**Proteome of untreated primary cortical neuron cultures from embryonic mouse (1 to 342 of 8570)**

Neurons were dissociated from the cerebral cortex of E16.5 C57BL/6 mouse embryos and grown in culture on poly-ornithine, a substrate chosen to limit astrocyte growth. The medium contained serum only for the first two hours and was then serum-free Neurobasal with B27. Whole-cell lysates of unstimulated cultures were digested and measured by TMT-labelled shotgun proteomics.

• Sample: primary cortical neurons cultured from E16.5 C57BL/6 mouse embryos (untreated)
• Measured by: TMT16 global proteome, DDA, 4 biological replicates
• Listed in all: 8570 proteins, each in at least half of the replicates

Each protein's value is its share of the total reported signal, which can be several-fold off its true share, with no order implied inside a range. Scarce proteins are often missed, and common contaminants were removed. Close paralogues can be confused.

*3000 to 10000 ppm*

• Dync1h1
• Hspa8
• Myh10
• Sptan1
• Sptbn1

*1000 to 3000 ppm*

• Aco2
• Actg1
• Aldoa
• Ank2
• Atp1a3
• Atp2b1
• Atp5f1a
• Atp5f1b
• Atp6v1e1
• Bsn
• Cacna2d1
• Canx
• Capzb
• Cct3
• Ckap5
• Cltc
• Cntn1
• Crmp1
• Dbn1
• Dctn1
• Dpysl2
• Dpysl3
• Dpysl5
• Eef1a1
• Eef2
• Eno1
• Eprs1
• Fasn
• Gapdh
• Gnao1
• Hk1
• Hnrnpl
• Hnrnpm
• Hnrnpu
• Hsp90aa1
• Hsp90ab1
• Hsp90b1
• Hspa4
• Hspa5
• Hspa9
• Hspd1
• Kif5c
• Klc1
• Lrp1
• Macf1
• Map1a
• Map1b
• Map2
• Mdh2
• Myh9
• Myo5a
• Ncam1
• Ncl
• Nsf
• Pabpc1
• Pclo
• Pdia3
• Pgk1
• Pkm
• Plec
• Ppia
• Rps27a
• Rrbp1
• Stip1
• Top2b
• Tpr
• Tuba1a/Tuba1c
• Tubb2b
• Tubb3
• Tubb4b
• Uba1
• Uchl1
• Vcp
• Ywhae
• Ywhaz

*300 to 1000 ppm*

• Aars1
• Abat
• Acat1
• Acly
• Actc1/Acta1/Acta2/…
• Actn4
• Actr3
• Add2
• Afdn
• Akap9
• Alcam
• Aldh1b1
• Aldh1l2
• Ank3
• Ap2a1
• Ap2a2
• Ap2b1
• Ap3b2
• Ap3d1
• Arhgdia
• Atp1a1
• Atp1b1
• Atp2a2
• Atp2b2
• Atp5po
• Atp6v0a1
• Atp6v1a
• Atp6v1b2
• Atp6v1c1
• Atrx
• Bdh1
• Cacybp
• Cadps
• Calm3/Calm2/Calm1/…
• Calr
• Cand1
• Cars1
• Ccdc88a
• Cct2
• Cct4
• Cct5
• Cct7
• Cct8
• Cdc42bpb
• Cep170
• Cfl1
• Ckap4
• Ckb
• Clasp1
• Clasp2
• Clip1
• Clip2
• Copa
• Coro1c
• Cpe
• Cs
• Ctnna2
• Cxadr
• Dclk1
• Ddx1
• Ddx5
• Dhx9
• Dmxl2
• Dnm1
• Dnm1l
• Dst
• Eea1
• Ehd1
• Eif2s2
• Eif3a
• Eif4a1
• Eif4g1
• Eif4g2
• Eif4g3
• Eif5b
• Eno2
• Epb41l1
• Epb41l3
• Erc1
• Erc2
• Fabp5
• Fh
• Fkbp4
• Flna
• Fscn1
• Fus
• Gap43
• Gars1
• Gcn1
• Gdi1
• Gdi2
• Glg1
• Glud1
• Golgb1
• Got2
• Gphn
• Gpi
• Gprin1
• Gripap1
• Gspt1
• H4c1
• Hdlbp
• Hectd4
• Hip1r
• Hist1h2af/Hist1h2ap/Hist1h2ao/…
• Hmgb1
• Hnrnpa2b1
• Hnrnpa3
• Hnrnpd
• Hnrnph1
• Hnrnpk
• Hnrnpr
• Hnrnpul2
• Hook3
• Hspa2
• Hspa4l
• Hsph1
• Huwe1
• Hyou1
• Idh1
• Idh3b
• Immt
• Itsn1
• Khsrp
• Kif21a
• Kif21b
• Kif3b
• Kif5b
• Kpnb1
• Ktn1
• L1cam
• Lars1
• Letm1
• Lmnb1
• Lrpprc
• Lsamp
• Macroh2a2
• Map6
• Mapre1
• Mapt
• Matr3
• Mia3
• Mtcl3
• Mtdh
• Mycbp2
• Myef2
• Myo18a
• Nars1
• Nav1
• Nbea
• Nckap1
• Nfasc
• Nono
• Npepps
• Nucb1
• Nudc
• Numa1
• Oat
• Oga
• Ogdh
• Opa1
• Oxct1
• P4hb
• Pacsin1
• Pafah1b1
• Park7
• Pdha1
• Pdia4
• Pfkm
• Pgam1
• Plcb1
• Plxna4
• Ppa1
• Ppfia2
• Ppfia3
• Ppp2r1a
• Prdx5
• Prpf8
• Prrc2b
• Prrc2c
• Psip1
• Psmc2
• Psmc3
• Psmc5
• Psmd1
• Psmd2
• Psmd3
• Pspc1
• Rabep1
• Ranbp2
• Rhoa
• Rock2
• Rph3a
• Rpl3
• Rpl4
• Rpl5
• Rpl7a
• Rps3a
• Rtcb
• Rtn4
• Rufy3
• Scg2
• Scg3
• Sdhb
• Septin11
• Septin7
• Serbp1
• Sf3a1
• Sf3b2
• Sfpq
• Sh3gl2
• Shtn1
• Slc25a22
• Slc25a3
• Slc25a4
• Slc3a2
• Slk
• Smarcc2
• Smc1a
• Smc3
• Snap25
• Snd1
• Snrnp200
• Sod1
• Sptbn2
• Srcin1
• Srgap2
• Srgap3
• Srsf1
• Ssb
• St13
• Stxbp1
• Sucla2
• Syn1
• Syne1
• Synj1
• Syt1
• Taldo1
• Thop1
• Tkt
• Tln2
• Tmod2
• Tomm70
• Top1
• Tpm3
• Tpp2
• Trim28
• Trio
• Tufm
• Ube2o
• Ubr4
• Unc13a
• Uqcrc1
• Usp5
• Usp9x
• Vapa
• Vcl
• Yars
• Ylpm1
• Ywhag
• Ywhah
• Ywhaq

Cytoskeletal and transport proteins lead the list, including cytoplasmic dynein, non-erythrocytic spectrins, neuron-enriched tubulin beta-3, MAP2 and MAP1B. Neuronal markers such as UCHL1, NCAM1 and the CRMP/DPYSL family are also near the top, as are the presynaptic scaffolds bassoon and piccolo, which fits a neuron-dominated culture.